Gamma-tubulin complex component 3 (Grip91) in Drosophila melanogaster [Q9XYP8]

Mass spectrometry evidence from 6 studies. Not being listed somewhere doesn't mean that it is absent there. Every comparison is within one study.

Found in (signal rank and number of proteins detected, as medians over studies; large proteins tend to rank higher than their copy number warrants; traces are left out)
• preblastoderm embryo extract: no. 1100 of 2500 (1 study)
• prepupa: no. 2900 of 6900 (1 study)
• S2R+ cells: no. 2400 of 4200 (1 study)
• larva: no. 2800 of 5000 (1 study)

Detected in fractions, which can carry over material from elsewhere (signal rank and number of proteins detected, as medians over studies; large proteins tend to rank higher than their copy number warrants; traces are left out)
• embryo, nucleus: no. 570 of 3600 (1 study)
• S2 cells, lipid droplets: no. 880 of 4100 (1 study)

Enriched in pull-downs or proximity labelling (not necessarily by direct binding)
• anti-FLAG pull-downs from Drosophila melanogaster OSCs expressing Shu-FLAG vs anti-FLAG pull-downs from Drosophila melanogaster OSCs expressing luciferase-FLAG | Shu-FLAG pull-down vs luciferase-FLAG pull-down | 2.4× (n=3)